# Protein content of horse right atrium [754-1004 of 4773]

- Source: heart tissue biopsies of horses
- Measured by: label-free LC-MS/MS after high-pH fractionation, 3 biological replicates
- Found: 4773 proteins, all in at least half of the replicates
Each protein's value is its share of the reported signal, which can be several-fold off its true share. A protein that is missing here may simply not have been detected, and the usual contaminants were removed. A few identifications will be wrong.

SORBS2 (sorbin and SH3 domain containing 2): 0.022%; SGCA (sarcoglycan, alpha (50kDa dystrophin-associated glycoprotein)): 0.022%; MPI (mannose phosphate isomerase): 0.022%; SYNM (synemin, intermediate filament protein): 0.022%; MT-ND5 (NADH-ubiquinone oxidoreductase chain 5): 0.022%; LAMB1 (laminin, beta 1): 0.021%; "SEPT8" (septin 8): 0.021%; IQGAP2 (IQ motif containing GTPase activating protein 2): 0.021%; NAXD (carbohydrate kinase domain containing): 0.021%; CKAP4 (cytoskeleton-associated protein 4): 0.021%; PEPD (peptidase D): 0.021%; CACNA2D1 (calcium channel, voltage-dependent, alpha 2/delta subunit 1): 0.021%; SERPINB6 (serpin peptidase inhibitor, clade B (ovalbumin), member 6): 0.021%; ITIH4 (inter-alpha-trypsin inhibitor heavy chain family, member 4): 0.021%; VAPA (VAMP (vesicle-associated membrane protein)-associated protein A, 33kDa): 0.021%; TPPP3 (tubulin polymerization-promoting protein family member 3): 0.021%.
ENPP1 (ectonucleotide pyrophosphatase/phosphodiesterase 1): 0.021%; APEH (acylaminoacyl-peptide hydrolase): 0.021%; PPP2R2A (protein phosphatase 2, regulatory subunit B, alpha): 0.021%; ENSECAG00000023592 (Y box binding protein 1): 0.021%; STRAP (serine/threonine kinase receptor associated protein): 0.021%; SWAP70 (SWAP switching B-cell complex 70kDa subunit): 0.021%; STBD1 (FAM47E-STBD1 readthrough): 0.021%; ADD1 (adducin 1 (alpha)): 0.021%; RPL17 (ribosomal protein L17): 0.021%; LRPAP1 (low density lipoprotein receptor-related protein associated protein 1): 0.021%; JUP (junction plakoglobin): 0.021%; USP14 (ubiquitin specific peptidase 14 (tRNA-guanine transglycosylase)): 0.021%; PGM2 (phosphoglucomutase 2): 0.021%; RPL35A (ribosomal protein L35a): 0.021%; PSMA4 (proteasome (prosome, macropain) subunit, alpha type, 4): 0.021%; ABHD11 (abhydrolase domain containing 11): 0.021%.
ENSECAG00000025080 (Ribosomal protein L19): 0.021%; SERPING1 (serpin peptidase inhibitor, clade G (C1 inhibitor), member 1): 0.02%; OXSR1 (oxidative stress responsive 1): 0.02%; MATR3 (Equus caballus matrin 3 (MATR3), mRNA.): 0.02%; GSTM4 (glutathione S-transferase mu 4): 0.02%; CMBL (carboxymethylenebutenolidase homolog (Pseudomonas)): 0.02%; TXNRD2 (thioredoxin reductase 2): 0.02%; BCAT1 (branched chain amino-acid transaminase 1, cytosolic): 0.02%; UCHL1 (Equus caballus ubiquitin carboxyl-terminal esterase L1 (ubiquitin thiolesterase) (UCHL1), mRNA.): 0.02%; RDX (radixin): 0.02%; ABCB8 (ATP-binding cassette, sub-family B (MDR/TAP), member 8): 0.02%; FAHD1 (fumarylacetoacetate hydrolase domain containing 1): 0.02%; OGN (osteoglycin): 0.02%; PA2G4 (Uncharacterized protein): 0.02%; CSNK2A1 (Uncharacterized protein): 0.02%; ARF3 (ADP-ribosylation factor 3): 0.02%.
ENSECAG00000000144 (Uncharacterized protein): 0.02%; ACTR1A (Alpha-centractin-like protein): 0.02%; DYNC1I2 (dynein, cytoplasmic 1, intermediate chain 2): 0.02%; EIF4G1 (Equus caballus eukaryotic translation initiation factor 4 gamma, 1 (EIF4G1), mRNA.): 0.02%; PGM3 (phosphoglucomutase 3): 0.02%; GSTK1 (glutathione S-transferase kappa 1): 0.02%; HP1BP3 (heterochromatin protein 1, binding protein 3): 0.02%; ME2 (Malic enzyme): 0.02%; TIMM44 (translocase of inner mitochondrial membrane 44 homolog (yeast)): 0.02%; GRHPR (glyoxylate reductase/hydroxypyruvate reductase): 0.02%; MACF1 (microtubule-actin crosslinking factor 1): 0.019%; CDC42 (cell division cycle 42): 0.019%; PRKAR2B (protein kinase, cAMP-dependent, regulatory, type II, beta): 0.019%; CKAP5 (cytoskeleton associated protein 5): 0.019%; ANKRD1 (ankyrin repeat domain 1 (cardiac muscle)): 0.019%; MAP1A (microtubule-associated protein 1A): 0.019%.
CPNE3 (copine III): 0.019%; ALDH1L1 (aldehyde dehydrogenase 1 family, member L1): 0.019%; MRPL12 (mitochondrial ribosomal protein L12): 0.019%; NDUFAB1 (NADH dehydrogenase (ubiquinone) 1, alpha/beta subcomplex, 1, 8kDa): 0.019%; ESYT1 (extended synaptotagmin-like protein 1): 0.019%; RPL8 (ribosomal protein L8): 0.019%; FLNB (filamin B, beta): 0.019%; COPS5 (COP9 signalosome subunit 5): 0.019%; TPR (translocated promoter region, nuclear basket protein): 0.019%; ACOT9 (acyl-CoA thioesterase 9): 0.019%; APOC2 (Uncharacterized protein): 0.019%; ARL6IP5 (PRA1 family protein 3-like protein): 0.019%; ENSECAG00000017638 (Uncharacterized protein): 0.019%; HSD17B4 (Equus caballus hydroxysteroid (17-beta) dehydrogenase 4 (HSD17B4), mRNA.): 0.019%; RAB2A (Uncharacterized protein): 0.018%; FECH (ferrochelatase): 0.018%.
BAG3 (BCL2-associated athanogene 3): 0.018%; SNTB1 (syntrophin, beta 1 (dystrophin-associated protein A1, 59kDa, basic component 1)): 0.018%; ADHFE1 (alcohol dehydrogenase, iron containing, 1): 0.018%; ENSECAG00000008928 (Uncharacterized protein): 0.018%; ENSECAG00000010622 (Uncharacterized protein): 0.018%; RABGGTA (Rab geranylgeranyltransferase, alpha subunit): 0.018%; HNRNPR (heterogeneous nuclear ribonucleoprotein R): 0.018%; SRI (sorcin): 0.018%; BCAT2 (branched chain amino-acid transaminase 2, mitochondrial): 0.018%; NFS1 (NFS1 cysteine desulfurase): 0.018%; SEC23A (Sec23 homolog A (S. cerevisiae)): 0.018%; ATAD1 (ATPase family, AAA domain containing 1): 0.018%; PARVB (parvin, beta): 0.018%; SAR1A (secretion associated, Ras related GTPase 1A): 0.018%; PCYT2 (phosphate cytidylyltransferase 2, ethanolamine): 0.018%; C1orf123 (chromosome 1 open reading frame 123): 0.018%.
HSPB3 (heat shock 27kDa protein 3): 0.018%; ENSECAG00000024571 (Uncharacterized protein): 0.018%; SH3RF2 (SH3 domain containing ring finger 2): 0.018%; ARHGDIB (Rho GDP-dissociation inhibitor 2-like protein): 0.018%; C19orf70 (chromosome 19 open reading frame 70): 0.018%; TMX3 (thioredoxin-related transmembrane protein 3): 0.018%; CDC37 (cell division cycle 37): 0.018%; HYOU1 (hypoxia up-regulated 1): 0.018%; NT5C1A (5-nucleotidase, cytosolic IA): 0.018%; BPIFA2 (Equus caballus BPI fold containing family A, member 2 (BPIFA2), mRNA.): 0.018%; ENSECAG00000022097 (Uncharacterized protein): 0.018%; ASPH (aspartate beta-hydroxylase): 0.017%; CAND1 (cullin-associated and neddylation-dissociated 1): 0.017%; AKR1D1 (aldo-keto reductase family 1, member D1): 0.017%; ABCA8 (ATP-binding cassette, sub-family A (ABC1), member 8): 0.017%; AP2B1 (adaptor-related protein complex 2, beta 1 subunit): 0.017%.
GFM1 (G elongation factor, mitochondrial 1): 0.017%; CUL5 (cullin 5): 0.017%; UBE2L3 (Uncharacterized protein): 0.017%; RARS (arginyl-tRNA synthetase): 0.017%; GPX1 (Equus caballus glutathione peroxidase 1 (GPX1), mRNA.): 0.017%; ENSECAG00000014552 (Uncharacterized protein): 0.017%; BCAM (basal cell adhesion molecule (Lutheran blood group)): 0.017%; GARS (glycyl-tRNA synthetase): 0.017%; ENSECAG00000019873 (Uncharacterized protein): 0.017%; DNAJA2 (DnaJ (Hsp40) homolog, subfamily A, member 2): 0.017%; RAB5B (RAB5B, member RAS oncogene family): 0.017%; PSMB6 (proteasome (prosome, macropain) subunit, beta type, 6): 0.017%; RAN (RAN, member RAS oncogene family): 0.017%; TPM1 (tropomyosin 1 (alpha)): 0.017%; PMPCB (peptidase (mitochondrial processing) beta): 0.017%; RPN2 (ribophorin II): 0.017%.
PLCB1 (phospholipase C, beta 1 (phosphoinositide-specific)): 0.017%; MCCC2 (methylcrotonoyl-CoA carboxylase 2 (beta)): 0.017%; FARSB (phenylalanyl-tRNA synthetase, beta subunit): 0.017%; ACTR2 (ARP2 actin-related protein 2 homolog (yeast)): 0.017%; TIMM21 (translocase of inner mitochondrial membrane 21 homolog (yeast)): 0.017%; PTPN11 (protein tyrosine phosphatase, non-receptor type 11): 0.017%; PSMB2 (proteasome (prosome, macropain) subunit, beta type, 2): 0.017%; COPS3 (COP9 signalosome complex subunit 3-like protein): 0.017%; MAP2K1 (mitogen-activated protein kinase kinase 1): 0.017%; EXOG (endo/exonuclease (5-3), endonuclease G-like): 0.017%; EEA1 (early endosome antigen 1): 0.017%; CAMK2G (calcium/calmodulin-dependent protein kinase II gamma): 0.017%; CLEC3B (C-type lectin domain family 3, member B): 0.016%; PPP1R12A (protein phosphatase 1, regulatory subunit 12A): 0.016%; NDUFB2 (NADH dehydrogenase (ubiquinone) 1 beta subcomplex, 2, 8kDa): 0.016%; SPG7 (spastic paraplegia 7 (pure and complicated autosomal recessive)): 0.016%.
LRRC47 (leucine rich repeat containing 47): 0.016%; ALDH18A1 (aldehyde dehydrogenase 18 family, member A1): 0.016%; ACSS3 (acyl-CoA synthetase short-chain family member 3): 0.016%; FKBP3 (Peptidyl-prolyl cis-trans isomerase): 0.016%; NPPA (Natriuretic peptides A): 0.016%; PDIA4 (protein disulfide isomerase family A, member 4): 0.016%; FAM213A (family with sequence similarity 213, member A): 0.016%; DDX39B (DEAD (Asp-Glu-Ala-Asp) box polypeptide 39B): 0.016%; SND1 (staphylococcal nuclease and tudor domain containing 1): 0.016%; SET (Uncharacterized protein): 0.016%; CTNNB1 (Equus caballus catenin (cadherin-associated protein), beta 1, 88kDa (CTNNB1), mRNA.): 0.016%; PPL (periplakin): 0.016%; ACOT6 (acyl-CoA thioesterase 6): 0.016%; PSMD3 (proteasome (prosome, macropain) 26S subunit, non-ATPase, 3): 0.016%; MFAP4 (microfibrillar-associated protein 4): 0.016%; ALCAM (activated leukocyte cell adhesion molecule): 0.016%.
SMTN (smoothelin): 0.016%; ATP2A1 (Uncharacterized protein): 0.016%; RPL26 (ribosomal protein L26): 0.016%; MCEE (methylmalonyl CoA epimerase): 0.016%; ENSECAG00000010661 (ribosomal protein L21): 0.016%; PSMD7 (proteasome (prosome, macropain) 26S subunit, non-ATPase, 7): 0.016%; PRKAG2 (protein kinase, AMP-activated, gamma 2 non-catalytic subunit): 0.016%; RPS25 (ribosomal protein S25): 0.016%; NUDC (nudC nuclear distribution protein): 0.016%; ENO2 (enolase 2 (gamma, neuronal)): 0.016%; PITPNA (phosphatidylinositol transfer protein, alpha): 0.016%; MAPRE2 (microtubule-associated protein, RP/EB family, member 2): 0.016%; CSE1L (CSE1 chromosome segregation 1-like (yeast)): 0.016%; PSMB4 (proteasome (prosome, macropain) subunit, beta type, 4): 0.016%; S100A13 (S100 calcium binding protein A13): 0.016%; PPP2CB (Serine/threonine-protein phosphatase): 0.016%.
BCKDHA (Uncharacterized protein): 0.016%; OGDHL (oxoglutarate dehydrogenase-like): 0.016%; SGCG (sarcoglycan, gamma (35kDa dystrophin-associated glycoprotein)): 0.016%; ACAD9 (acyl-CoA dehydrogenase family, member 9): 0.015%; COPA (coatomer protein complex, subunit alpha): 0.015%; NQO1 (NAD(P)H dehydrogenase, quinone 1): 0.015%; VPS35 (vacuolar protein sorting 35 homolog (S. cerevisiae)): 0.015%; PALMD (palmdelphin): 0.015%; TACC2 (Uncharacterized protein): 0.015%; EMC1 (ER membrane protein complex subunit 1): 0.015%; AIMP1 (aminoacyl tRNA synthetase complex-interacting multifunctional protein 1): 0.015%; RAB7A (RAB7A, member RAS oncogene family): 0.015%; FYCO1 (FYVE and coiled-coil domain containing 1): 0.015%; BZW2 (basic leucine zipper and W2 domains 2): 0.015%; THY1 (Uncharacterized protein): 0.015%; DDB1 (damage-specific DNA binding protein 1, 127kDa): 0.015%.
ACYP2 (Acylphosphatase-2): 0.015%; NLRX1 (NLR family member X1): 0.015%; AGK (acylglycerol kinase): 0.015%; RPL31 (ribosomal protein L31): 0.015%; LMNB2 (lamin B2): 0.015%; SUOX (sulfite oxidase): 0.015%; HMGB2 (high mobility group box 2): 0.015%; HDLBP (high density lipoprotein binding protein): 0.015%; PLPBP (proline synthetase co-transcribed homolog (bacterial)): 0.015%; EEF1B2 (eukaryotic translation elongation factor 1 beta 2): 0.015%; GMPS (guanine monphosphate synthase): 0.015%; NT5DC3 (5-nucleotidase domain containing 3): 0.015%; COX7A1 (cytochrome c oxidase subunit VIIa polypeptide 1 (muscle)): 0.015%; JPH1 (junctophilin 1): 0.015%; HNRNPL (Uncharacterized protein): 0.015%; OXSM (3-oxoacyl-ACP synthase, mitochondrial): 0.015%.
PRPS1 (Ribose-phosphate pyrophosphokinase 1-like protein): 0.015%; RPL13A (ribosomal protein L13a): 0.015%; FARSA (phenylalanyl-tRNA synthetase, alpha subunit): 0.015%; CAPN2 (calpain 2, (m/II) large subunit): 0.015%; TBCA (tubulin folding cofactor A): 0.015%; PPP5C (protein phosphatase 5, catalytic subunit): 0.015%; RTN4IP1 (reticulon 4 interacting protein 1): 0.015%; PEA15 (phosphoprotein enriched in astrocytes 15): 0.015%; DNAJC11 (DnaJ (Hsp40) homolog, subfamily C, member 11): 0.015%; RPL32 (Uncharacterized protein): 0.015%; TECRL (trans-2,3-enoyl-CoA reductase-like): 0.015%; ENSECAG00000017497 (Uncharacterized protein): 0.015%; ATP6V1B2 (ATPase, H+ transporting, lysosomal 56/58kDa, V1 subunit B2): 0.014%; NAP1L1 (nucleosome assembly protein 1-like 1): 0.014%; MYH11 (myosin, heavy chain 11, smooth muscle): 0.014%; PSMB7 (Proteasome subunit beta type): 0.014%.
COA3 (cytochrome c oxidase assembly factor 3): 0.014%; MINOS1 (mitochondrial inner membrane organizing system 1): 0.014%; MYL2 (myosin, light chain 2, regulatory, cardiac, slow): 0.014%; SH3KBP1 (SH3-domain kinase binding protein 1): 0.014%; NADK2 (NAD kinase 2, mitochondrial): 0.014%; RPL11 (ribosomal protein L11): 0.014%; MCAT (malonyl CoA:ACP acyltransferase (mitochondrial)): 0.014%; NPR3 (natriuretic peptide receptor 3): 0.014%; SERBP1 (SERPINE1 mRNA binding protein 1): 0.014%; AMT (aminomethyltransferase): 0.014%; ANK1 (ankyrin 1, erythrocytic): 0.014%; NUMA1 (nuclear mitotic apparatus protein 1): 0.014%; FN1 (Fibronectin): 0.014%; ADD3 (Uncharacterized protein): 0.014%; LMAN1 (lectin, mannose-binding, 1): 0.014%; RPS6 (ribosomal protein S6): 0.014%.
DHDH (dihydrodiol dehydrogenase (dimeric)): 0.014%; NDUFC1 (NADH dehydrogenase (ubiquinone) 1, subcomplex unknown, 1, 6kDa): 0.014%; ENSECAG00000009680 (Uncharacterized protein): 0.014%; PNPT1 (polyribonucleotide nucleotidyltransferase 1): 0.014%; MFGE8 (milk fat globule-EGF factor 8 protein): 0.014%; SLC25A24 (solute carrier family 25 (mitochondrial carrier): 0.014%; TJP2 (tight junction protein 2): 0.014%; RAB10 (RAB10, member RAS oncogene family): 0.014%; FN3K (fructosamine 3 kinase): 0.014%; ENSECAG00000017645 (Uncharacterized protein): 0.014%; TMED10 (transmembrane emp24-like trafficking protein 10 (yeast)): 0.014%.